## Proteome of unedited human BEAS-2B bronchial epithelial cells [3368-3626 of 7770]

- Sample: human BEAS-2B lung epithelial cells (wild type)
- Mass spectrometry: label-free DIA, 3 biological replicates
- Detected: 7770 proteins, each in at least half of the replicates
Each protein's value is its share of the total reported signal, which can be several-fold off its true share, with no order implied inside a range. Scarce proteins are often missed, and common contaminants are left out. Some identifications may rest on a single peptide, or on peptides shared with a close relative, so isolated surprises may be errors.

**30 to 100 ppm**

| gene name | description |
| --- | --- |
| AAMP | Angio-associated migratory cell protein |
| ACAD11 | Acyl-CoA dehydrogenase family member 11 |
| ADGB | Androglobin |
| ALG3 | Dol-P-Man:Man(5)GlcNAc(2)-PP-Dol alpha-1,3-mannosyltransferase |
| AMOTL2 | Angiomotin-like protein 2 |
| ANXA8L1 | Annexin A8-like protein 1 |
| ASL | Argininosuccinate lyase |
| ATL2 | Atlastin-2 |
| AUH | Methylglutaconyl-CoA hydratase, mitochondrial |
| BCAR1 | Breast cancer anti-estrogen resistance protein 1 |
| BCKDK | Branched-chain alpha-ketoacid dehydrogenase kinase |
| BIRC6 | Dual E2 ubiquitin-conjugating enzyme/E3 ubiquitin-protein ligase BIRC6 |
| BST2 | Bone marrow stromal antigen 2 |
| C17orf75 | Protein Njmu-R1 |
| C5orf22 | UPF0489 protein C5orf22 |
| CCDC127 | Coiled-coil domain-containing protein 127 |
| CCDC134 | Coiled-coil domain-containing protein 134 |
| CCDC88A | Girdin |
| CD70 | CD70 antigen |
| CHTOP | Chromatin target of PRMT1 protein |
| CIRBP | Cold-inducible RNA-binding protein |
| CKS1B | Cyclin-dependent kinases regulatory subunit 1 |
| CLASP2 | CLIP-associating protein 2 |
| CLCC1 | Chloride channel CLIC-like protein 1 |
| CMTM6 | CKLF-like MARVEL transmembrane domain-containing protein 6 |
| COMMD8 | COMM domain-containing protein 8 |
| CPSF4 | Cleavage and polyadenylation specificity factor subunit 4 |
| CPT2 | Carnitine O-palmitoyltransferase 2, mitochondrial |
| CTDNEP1 | CTD nuclear envelope phosphatase 1 |
| CYP27A1 | Sterol 26-hydroxylase, mitochondrial |
| DDX41 | Probable ATP-dependent RNA helicase DDX41 |
| DLGAP4 | Disks large-associated protein 4 |
| DNAJC17 | DnaJ homolog subfamily C member 17 |
| DOCK5 | Dedicator of cytokinesis protein 5 |
| EDC3 | Enhancer of mRNA-decapping protein 3 |
| EIPR1 | EARP and GARP complex-interacting protein 1 |
| ELMO2 | Engulfment and cell motility protein 2 |
| ELP2 | Elongator complex protein 2 |
| EML2 | Echinoderm microtubule-associated protein-like 2 |
| EVI5 | Ecotropic viral integration site 5 protein homolog |
| EXOC6B | Exocyst complex component 6B |
| EXOC8 | Exocyst complex component 8 |
| FADD | FAS-associated death domain protein |
| FBXO7 | F-box only protein 7 |
| FIBP | Acidic fibroblast growth factor intracellular-binding protein |
| FKBP11 | Peptidyl-prolyl cis-trans isomerase FKBP11 |
| FUNDC2 | FUN14 domain-containing protein 2 |
| GABPB1 | GA-binding protein subunit beta-1 |
| GINS4 | DNA replication complex GINS protein SLD5 |
| GNL2 | Nucleolar GTP-binding protein 2 |
| GNPDA2 | Glucosamine-6-phosphate deaminase 2 |
| GON4L | GON-4-like protein |
| HELZ | Probable helicase with zinc finger domain |
| HELZ2 | 3'-5' exoribonuclease HELZ2 |
| HERVK_113/ERVK-25/ERVK-11/… | Endogenous retrovirus group K member 113 Pol protein |
| HIF1AN | Hypoxia-inducible factor 1-alpha inhibitor |
| HLCS | Biotin--protein ligase |
| ITPK1 | Inositol-tetrakisphosphate 1-kinase |
| LRRC20 | Leucine-rich repeat-containing protein 20 |
| MAIP1 | m-AAA protease-interacting protein 1, mitochondrial |
| MAK16 | Protein MAK16 homolog |
| MAPRE2 | Microtubule-associated protein RP/EB family member 2 |
| MED24 | Mediator of RNA polymerase II transcription subunit 24 |
| MED4 | Mediator of RNA polymerase II transcription subunit 4 |
| METTL2B/METTL2A | tRNA N(3)-cytidine methyltransferase METTL2B |
| MFGE8 | Lactadherin |
| MMTAG2 | Multiple myeloma tumor-associated protein 2 |
| MOB2 | MOB kinase activator 2 |
| MRPL17 | Large ribosomal subunit protein bL17m |
| MRPL43 | Large ribosomal subunit protein mL43 |
| MRPL44 | Large ribosomal subunit protein mL44 |
| MRPL9 | Large ribosomal subunit protein bL9m |
| MTFP1 | Mitochondrial fission process protein 1 |
| NAA35 | N-alpha-acetyltransferase 35, NatC auxiliary subunit |
| NGLY1 | Peptide-N(4)-(N-acetyl-beta-glucosaminyl)asparagine amidase |
| NHERF2 | Na(+)/H(+) exchange regulatory cofactor NHE-RF2 |
| NOC4L | Nucleolar complex protein 4 homolog |
| NOL3 | Nucleolar protein 3 |
| NOP14 | Nucleolar protein 14 |
| NUDCD3 | NudC domain-containing protein 3 |
| NUDT2 | Bis(5'-nucleosyl)-tetraphosphatase [asymmetrical] |
| NUDT4 | Diphosphoinositol polyphosphate phosphohydrolase 2 |
| PARP4 | Protein mono-ADP-ribosyltransferase PARP4 |
| PGRMC1 | Membrane-associated progesterone receptor component 1 |
| PHACTR4 | Phosphatase and actin regulator 4 |
| PHRF1 | PHD and RING finger domain-containing protein 1 |
| PMF1 | Polyamine-modulated factor 1 |
| POGLUT3 | Protein O-glucosyltransferase 3 |
| POGZ | Pogo transposable element with ZNF domain |
| POLB | DNA polymerase beta |
| POLE3 | DNA polymerase epsilon subunit 3 |
| PPIL4 | Peptidyl-prolyl cis-trans isomerase-like 4 |
| PPP1R21 | Protein phosphatase 1 regulatory subunit 21 |
| PPP4R3B | Serine/threonine-protein phosphatase 4 regulatory subunit 3B |
| PRKD2 | Serine/threonine-protein kinase D2 |
| PSME4 | Proteasome activator complex subunit 4 |
| PTCD3 | Small ribosomal subunit protein mS39 |
| PTGES2 | Prostaglandin E synthase 2 |
| PTPRA | Receptor-type tyrosine-protein phosphatase alpha |
| PTPRJ | Receptor-type tyrosine-protein phosphatase eta |
| RAB8B | Ras-related protein Rab-8B |
| RABGGTA | Geranylgeranyl transferase type-2 subunit alpha |
| RABL3 | Rab-like protein 3 |
| RBM24/RBM38 | RNA-binding protein 24 |
| REEP3 | Receptor expression-enhancing protein 3 |
| RETREG2 | Reticulophagy regulator 2 |
| REXO2 | Oligoribonuclease, mitochondrial |
| RILPL1 | RILP-like protein 1 |
| RIN1 | Ras and Rab interactor 1 |
| RPL7L1 | Ribosomal protein uL30-like |
| SCAF1 | Splicing factor, arginine/serine-rich 19 |
| SCRN3 | Secernin-3 |
| SDSL | Serine dehydratase-like |
| SEC14L2 | SEC14-like protein 2 |
| SGPL1 | Sphingosine-1-phosphate lyase 1 |
| SGPP1 | Sphingosine-1-phosphate phosphatase 1 |
| SHKBP1 | SH3KBP1-binding protein 1 |
| SIK3 | Serine/threonine-protein kinase SIK3 |
| SLC12A2 | Solute carrier family 12 member 2 |
| SLC1A4 | Neutral amino acid transporter A |
| SMAD2 | Mothers against decapentaplegic homolog 2 |
| SPAG1 | Sperm-associated antigen 1 |
| SPIN1 | Spindlin-1 |
| SPRYD4 | SPRY domain-containing protein 4 |
| STEEP1 | STING ER exit protein |
| STIM1 | Stromal interaction molecule 1 |
| STX12 | Syntaxin-12 |
| SUDS3 | Sin3 histone deacetylase corepressor complex component SDS3 |
| SUPV3L1 | ATP-dependent RNA helicase SUPV3L1, mitochondrial |
| SUZ12 | Polycomb protein SUZ12 |
| TAF9 | Transcription initiation factor TFIID subunit 9 |
| TASOR | Protein TASOR |
| TFIP11 | Tuftelin-interacting protein 11 |
| TGFB1I1 | Transforming growth factor beta-1-induced transcript 1 protein |
| TIA1 | Cytotoxic granule associated RNA binding protein TIA1 |
| TRADD | Tumor necrosis factor receptor type 1-associated DEATH domain protein |
| TRIM4 | E3 ubiquitin-protein ligase TRIM4 |
| TRIO | Triple functional domain protein |
| TRMT112 | Multifunctional methyltransferase subunit TRM112-like protein |
| TRUB1 | Pseudouridylate synthase TRUB1 |
| TUBAL3 | Tubulin alpha chain-like 3 |
| TUSC3 | Dolichyl-diphosphooligosaccharide--protein glycosyltransferase subunit TUSC3 |
| TUT7 | Terminal uridylyltransferase 7 |
| UBE2C | Ubiquitin-conjugating enzyme E2 C |
| UBE2Q1 | Ubiquitin-conjugating enzyme E2 Q1 |
| UBR7 | Putative E3 ubiquitin-protein ligase UBR7 |
| ULBP2 | UL16-binding protein 2 |
| URGCP | Up-regulator of cell proliferation |
| VPS33A | Vacuolar protein sorting-associated protein 33A |
| ZBTB8OS | Protein archease |
| ZNF622 | Cytoplasmic 60S subunit biogenesis factor ZNF622 |
| ZNRD2 | Protein ZNRD2 |
| ZWILCH | Protein zwilch homolog |

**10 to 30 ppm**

| gene | description |
| --- | --- |
| ABCB10 | ATP-binding cassette sub-family B member 10, mitochondrial |
| ABCB7 | Iron-sulfur clusters transporter ABCB7, mitochondrial |
| ABCC4 | ATP-binding cassette sub-family C member 4 |
| ABCF3 | ATP-binding cassette sub-family F member 3 |
| ACOT13 | Acyl-coenzyme A thioesterase 13 |
| ACSL1 | Long-chain-fatty-acid--CoA ligase 1 |
| ADGRE5 | Adhesion G protein-coupled receptor E5 |
| ADK | Adenosine kinase |
| AJUBA | LIM domain-containing protein ajuba |
| ALKBH5 | RNA demethylase ALKBH5 |
| ANAPC13 | Anaphase-promoting complex subunit 13 |
| ANKLE2 | Ankyrin repeat and LEM domain-containing protein 2 |
| BSCL2 | Seipin |
| CASP4 | Caspase-4 |
| CHST14 | Carbohydrate sulfotransferase 14 |
| CLIP2 | CAP-Gly domain-containing linker protein 2 |
| CMAS | N-acylneuraminate cytidylyltransferase |
| COG5 | Conserved oligomeric Golgi complex subunit 5 |
| COMMD10 | COMM domain-containing protein 10 |
| CSNK1E | Casein kinase I isoform epsilon |
| CUTA | Protein CutA |
| DERL2 | Derlin-2 |
| DHRS11 | Dehydrogenase/reductase SDR family member 11 |
| DSCC1 | Sister chromatid cohesion protein DCC1 |
| DVL3 | Segment polarity protein dishevelled homolog DVL-3 |
| EHMT2 | Histone-lysine N-methyltransferase EHMT2 |
| EIF4ENIF1 | Eukaryotic translation initiation factor 4E transporter |
| EMC8 | ER membrane protein complex subunit 8 |
| EOGT | EGF domain-specific O-linked N-acetylglucosamine transferase |
| EPHB2 | Ephrin type-B receptor 2 |
| ETFDH | Electron transfer flavoprotein-ubiquinone oxidoreductase, mitochondrial |
| EYA3 | Protein phosphatase EYA3 |
| FECH | Ferrochelatase, mitochondrial |
| FIGNL1 | Fidgetin-like protein 1 |
| GDAP2 | Ganglioside-induced differentiation-associated protein 2 |
| GOLIM4 | Golgi integral membrane protein 4 |
| GORASP2 | Golgi reassembly-stacking protein 2 |
| GPN1 | GPN-loop GTPase 1 |
| GPT2 | Alanine aminotransferase 2 |
| GRK2 | Beta-adrenergic receptor kinase 1 |
| HMBS | Porphobilinogen deaminase |
| IFIT1 | Antiviral innate immune response effector IFIT1 |
| IGFBP3 | Insulin-like growth factor-binding protein 3 |
| INTS3 | Integrator complex subunit 3 |
| KAT8 | Histone acetyltransferase KAT8 |
| KGD4 | Alpha-ketoglutarate dehydrogenase component 4 |
| KIF14 | Kinesin-like protein KIF14 |
| KIFAP3 | Kinesin-associated protein 3 |
| LENG1 | Leukocyte receptor cluster member 1 |
| LRRC8A | Volume-regulated anion channel subunit LRRC8A |
| LYPLA2 | Acyl-protein thioesterase 2 |
| MAP3K7 | Mitogen-activated protein kinase kinase kinase 7 |
| MAPK9 | Mitogen-activated protein kinase 9 |
| MICAL1 | [F-actin]-monooxygenase MICAL1 |
| MLH1 | DNA mismatch repair protein Mlh1 |
| MTR | Methionine synthase |
| NABP1/NABP2 | SOSS complex subunit B2 |
| NEK9 | Serine/threonine-protein kinase Nek9 |
| NIPSNAP1 | Protein NipSnap homolog 1 |
| NT5DC2 | 5'-nucleotidase domain-containing protein 2 |
| NUB1 | NEDD8 ultimate buster 1 |
| PAK4 | Serine/threonine-protein kinase PAK 4 |
| PAXBP1 | PAX3- and PAX7-binding protein 1 |
| PBRM1 | Protein polybromo-1 |
| PIK3CD | Phosphatidylinositol 4,5-bisphosphate 3-kinase catalytic subunit delta isoform |
| PKMYT1 | Membrane-associated tyrosine- and threonine-specific cdc2-inhibitory kinase |
| PKN1 | Serine/threonine-protein kinase N1 |
| PLA2G15 | Lysosomal phospholipase A and acyltransferase |
| POGLUT1 | Protein O-glucosyltransferase 1 |
| POP1 | Ribonucleases P/MRP protein subunit POP1 |
| PPFIBP1 | Liprin-beta-1 |
| PXDN | Peroxidasin homolog |
| QSOX2 | Sulfhydryl oxidase 2 |
| RAB28 | Ras-related protein Rab-28 |
| RBM12B | RNA-binding protein 12B |
| RBM15 | RNA-binding protein 15 |
| RER1 | Protein RER1 |
| RNASEH2B | Ribonuclease H2 subunit B |
| RRAGC | Ras-related GTP-binding protein C |
| RWDD1 | RWD domain-containing protein 1 |
| SARM1 | NAD(+) hydrolase SARM1 |
| SBNO1 | Protein strawberry notch homolog 1 |
| SH3BP1 | SH3 domain-binding protein 1 |
| SHFL | Shiftless antiviral inhibitor of ribosomal frameshifting protein |
| SLC25A20 | Mitochondrial carnitine/acylcarnitine carrier protein |
| SLC67A1 | Solute carrier family 67 member A1 |
| SLFN5 | Schlafen family member 5 |
| SPECC1L | Cytospin-A |
| SRGAP2 | SLIT-ROBO Rho GTPase-activating protein 2 |
| SSU72 | RNA polymerase II subunit A C-terminal domain phosphatase SSU72 |
| STARD3NL | STARD3 N-terminal-like protein |
| STAT5B | Signal transducer and activator of transcription 5B |
| SYF2 | Pre-mRNA-splicing factor SYF2 |
| TK2 | Thymidine kinase 2, mitochondrial |
| TOR1A | Torsin-1A |
| TXNRD2 | Thioredoxin reductase 2, mitochondrial |
| UBAP1 | Ubiquitin-associated protein 1 |
| URB2 | Unhealthy ribosome biogenesis protein 2 homolog |
| USP10 | Ubiquitin carboxyl-terminal hydrolase 10 |
| USP13 | Ubiquitin carboxyl-terminal hydrolase 13 |
| USP19 | Ubiquitin carboxyl-terminal hydrolase 19 |
| XPO6 | Exportin-6 |
| YIPF6 | Protein YIPF6 |
| YME1L1 | ATP-dependent zinc metalloprotease YME1L1 |
| ZC3HAV1L | Zinc finger CCCH-type antiviral protein 1-like |
| ZMYM3 | Zinc finger MYM-type protein 3 |